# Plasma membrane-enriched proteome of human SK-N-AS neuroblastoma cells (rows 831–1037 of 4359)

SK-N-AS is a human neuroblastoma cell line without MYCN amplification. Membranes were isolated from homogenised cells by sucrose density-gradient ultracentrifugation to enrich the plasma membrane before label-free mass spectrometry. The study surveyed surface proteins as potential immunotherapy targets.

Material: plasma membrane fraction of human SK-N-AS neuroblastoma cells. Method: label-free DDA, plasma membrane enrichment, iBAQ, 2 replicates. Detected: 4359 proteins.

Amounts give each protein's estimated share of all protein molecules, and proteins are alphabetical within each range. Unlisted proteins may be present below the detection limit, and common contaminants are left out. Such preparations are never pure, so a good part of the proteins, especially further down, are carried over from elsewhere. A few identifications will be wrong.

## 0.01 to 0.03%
ABCE1: usual location: cytoplasm and mitochondrion; ACAD9: usual location: mitochondrion; ACP2: usual location: lysosome; ACTR3: usual location: cytoplasm and cytoskeleton; ADAM9: usual location: cell membrane and secreted; AGPS: usual location: peroxisome; AGTRAP: usual location: endoplasmic reticulum and Golgi; AK1: usual location: cytoplasm; AK2: usual location: mitochondrion; ANP32A: usual location: nucleus and cytoplasm; AP1B1: usual location: Golgi and cytoplasmic vesicle; ARF1/ARF3: usual location: Golgi and synapse.
ARFRP1: usual location: Golgi; ARL15; ARPC4: usual location: cytoplasm and cytoskeleton; ATAD3B: usual location: mitochondrion; ATP13A3: usual location: recycling endosome membrane and early endosome membrane; ATP6AP1: usual location: endoplasmic reticulum and cytoplasmic vesicle; ATP6V1C1: usual location: cytoplasmic vesicle and secretory vesicle; ATP6V1D: usual location: membrane and cytoplasmic vesicle; ATP6V1H: usual location: cytoplasmic vesicle and clathrin-coated vesicle membrane; BCAP31: usual location: endoplasmic reticulum; BRI3BP: usual location: mitochondrion; CACNA2D1: usual location: membrane and cell membrane.
CANT1: usual location: endoplasmic reticulum and Golgi; CAP1: usual location: cell membrane; CCT7: usual location: cytoplasm; CCT8: usual location: cytoplasm and cytoskeleton; CD58: usual location: cell membrane; CEMIP2: usual location: cell membrane; CHLSN: usual location: secreted; CHMP6: usual location: endomembrane system and endosome membrane; CLDND1: usual location: cell junction and tight junction; CNIH1: usual location: endoplasmic reticulum and Golgi; CNPY2: usual location: endoplasmic reticulum; COPZ1: usual location: cytoplasm and Golgi.
CPD: usual location: cell membrane; CPT1A: usual location: mitochondrion; CS: usual location: mitochondrion; CSE1L: usual location: cytoplasm and nucleus; CXADR: usual location: cell membrane and basolateral cell membrane; DAAM1: usual location: cytoplasm and cytoskeleton; DDX18: usual location: nucleus and nucleolus; DDX39B: usual location: nucleus and cytoplasm; DEGS1: usual location: mitochondrion and endoplasmic reticulum; DERL2: usual location: endoplasmic reticulum; DHCR7: usual location: endoplasmic reticulum; DLD: usual location: mitochondrion and nucleus.
DNAJA1: usual location: membrane and cytoplasm; DNAJC11: usual location: mitochondrion; DNAJC13: usual location: early endosome and early endosome membrane; ELOB: usual location: nucleus; ELOC: usual location: nucleus; ELOVL5: usual location: endoplasmic reticulum and cell projection; EMC3: usual location: endoplasmic reticulum; EMC8: usual location: endoplasmic reticulum; EMD: usual location: nucleus; ESYT2: usual location: cell membrane and endoplasmic reticulum; FAM234A: usual location: membrane; FARSA: usual location: cytoplasm.
FBL: usual location: nucleus and nucleolus; FH: usual location: mitochondrion and cytoplasm; FLVCR1: usual location: cell membrane and mitochondrion; FUNDC2: usual location: mitochondrion and nucleus; FUT8: usual location: Golgi; GCN1: usual location: cytoplasm; GLB1: usual location: lysosome and cytoplasm; GLO1; GOLM2: usual location: membrane; GSTP1: usual location: cytoplasm and mitochondrion; HNRNPA3: usual location: nucleus; HNRNPH1: usual location: nucleus and nucleoplasm.
HNRNPM: usual location: nucleus and nucleolus; HNRNPR: usual location: nucleus and microsome; HP1BP3: usual location: nucleus and chromosome; HSD17B12: usual location: endoplasmic reticulum; HSD17B4: usual location: peroxisome; HSD3B1/HSD3B2: usual location: endoplasmic reticulum and mitochondrion; HSPA6/HSPA7; IFI30: usual location: secreted and lysosome; IGF2R: usual location: Golgi and endosome membrane; IKBIP: usual location: endoplasmic reticulum; KARS1: usual location: cytoplasm and cytosol; KGD4: usual location: mitochondrion.
KPNA4: usual location: cytoplasm and nucleus; LIN7C: usual location: cell membrane and basolateral cell membrane; LRRC8A: usual location: cell membrane and lysosome; LSS: usual location: endoplasmic reticulum; LYPLA2: usual location: cytoplasm; MAN1A1: usual location: Golgi; MARCHF5: usual location: mitochondrion and endoplasmic reticulum; MARCKSL1: usual location: cytoplasm and cytoskeleton; MCU: usual location: mitochondrion; MESD: usual location: endoplasmic reticulum; MFSD12: usual location: melanosome membrane and lysosome; MMGT1: usual location: endoplasmic reticulum and Golgi.
MPZL1: usual location: membrane; MRPL13: usual location: mitochondrion; MRPL22: usual location: mitochondrion; MRPL41: usual location: mitochondrion; MRPL9: usual location: mitochondrion; MRPS17: usual location: mitochondrion; MT-ND4: usual location: mitochondrion; NAP1L1: usual location: nucleus and melanosome; NCSTN: usual location: membrane and cytoplasmic vesicle membrane; NDFIP1: usual location: endosome membrane and Golgi; NDUFA7: usual location: mitochondrion; NDUFB11: usual location: mitochondrion.
NDUFB5: usual location: mitochondrion; NDUFS6: usual location: mitochondrion; NDUFV3: usual location: mitochondrion; NECTIN2: usual location: cell membrane; NHERF1: usual location: cytoplasm and apical cell membrane; NHERF2: usual location: endomembrane system and nucleus; NINJ1: usual location: cell membrane and synaptic cell membrane; NIPSNAP1: usual location: mitochondrion; NOMO1: usual location: endoplasmic reticulum; NRN1: usual location: cell membrane and synapse; NT5C3A: usual location: cytoplasm and endoplasmic reticulum; OGDH: usual location: mitochondrion and nucleus.
PABPC1: usual location: cytoplasm and stress granule; PACC1: usual location: cell membrane; PAICS; PCBP1: usual location: nucleus and cytoplasm; PDCD6: usual location: endoplasmic reticulum and cytoplasmic vesicle; PFKP: usual location: cytoplasm; PIGS: usual location: endoplasmic reticulum; PLEC: usual location: cytoplasm and cytoskeleton; PLOD3: usual location: rough endoplasmic reticulum and endoplasmic reticulum; PLXNB2: usual location: cell membrane; PPP1CC: usual location: cytoplasm and nucleus; PREB: usual location: endoplasmic reticulum and nucleus.
PROCR: usual location: membrane; PRSS12: usual location: secreted; PSEN1: usual location: endoplasmic reticulum and Golgi; PSMA4: usual location: cytoplasm and nucleus; PSMA7: usual location: cytoplasm and nucleus; PTGFRN: usual location: endoplasmic reticulum and Golgi; PTP4A2: usual location: cell membrane and early endosome; PTPN1: usual location: endoplasmic reticulum; RAB1B: usual location: cytoplasm and membrane; RAB27A: usual location: membrane and melanosome; RAB34: usual location: cytoplasm and Golgi; RAB9A: usual location: cell membrane and endoplasmic reticulum.
RABAC1: usual location: cell membrane and cytoplasm; RBBP4: usual location: nucleus and chromosome; RBM47: usual location: nucleus and cytoplasm; RCN2: usual location: endoplasmic reticulum; RHOB: usual location: late endosome membrane and cell membrane; RHOBTB3: usual location: Golgi; ROR1: usual location: membrane and cell projection; RPL29: usual location: cytoplasm; RPL7L1; RPS24: usual location: cytoplasm and nucleus; RRAS2: usual location: cell membrane and Golgi; S100A16: usual location: nucleus and nucleolus.
SCO1: usual location: mitochondrion; SERBP1: usual location: cytoplasm and nucleus; SFT2D3: usual location: membrane; SLC12A9: usual location: cell membrane and lysosome; SLC15A4: usual location: lysosome and endosome membrane; SLC25A12: usual location: mitochondrion; SLC25A15: usual location: mitochondrion; SLC27A3: usual location: mitochondrion; SLC30A7: usual location: Golgi and cytoplasmic vesicle; SLC7A2: usual location: cell membrane; SLC7A6: usual location: cell membrane; SND1: usual location: cytoplasm and nucleus.
SNRPD1: usual location: cytoplasm and cytosol; SNRPE: usual location: cytoplasm and cytosol; SNTB2: usual location: membrane and cytoplasmic vesicle; SPRY2: usual location: cytoplasm and cytoskeleton; SPTLC1: usual location: endoplasmic reticulum; SRSF7: usual location: nucleus and cytoplasm; STT3B: usual location: endoplasmic reticulum; STX10: usual location: Golgi; STX16: usual location: Golgi and cytoplasm; STX2: usual location: membrane; STX6: usual location: Golgi and recycling endosome membrane; STX7: usual location: early endosome membrane.
SURF1: usual location: mitochondrion; SYNCRIP: usual location: cytoplasm and microsome; TAPBP: usual location: endoplasmic reticulum; TIMM13: usual location: mitochondrion; TIMM8A: usual location: mitochondrion; TKT; TMEM106B: usual location: late endosome membrane and lysosome; TMEM128: usual location: membrane; TMEM184C: usual location: membrane; TMEM237: usual location: membrane and cell projection; TMEM258: usual location: membrane and endoplasmic reticulum; TMEM30A: usual location: membrane and cell membrane.
TNFRSF10B: usual location: membrane; TP53I11: usual location: membrane; TPD52L2; TSPAN3: usual location: membrane; TVP23B: usual location: membrane; TXNDC12: usual location: endoplasmic reticulum; UBE2G2: usual location: endoplasmic reticulum and lipid droplet; UBE2N: usual location: nucleus and cytoplasm; UCHL1: usual location: cytoplasm and endoplasmic reticulum; VAMP2: usual location: cytoplasmic vesicle and secretory vesicle; VAT1: usual location: cytoplasm and mitochondrion; VGF: usual location: secreted and cytoplasmic vesicle.
VPS45: usual location: Golgi and endosome membrane; VTI1A: usual location: cytoplasmic vesicle and Golgi; YES1: usual location: cell membrane and cytoplasm.